## Cavia porcellus ACB domain-containing protein (Dbi)

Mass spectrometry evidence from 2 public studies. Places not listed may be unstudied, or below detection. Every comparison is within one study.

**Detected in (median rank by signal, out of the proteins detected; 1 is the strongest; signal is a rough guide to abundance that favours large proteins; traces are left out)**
  retina [no. 400 of 6600 (1 study)]
  cochlea [no. 360 of 1300 (1 study)]
  sclera [no. 950 of 6100 (1 study)]
  choroid [no. 1000 of 6700 (1 study)]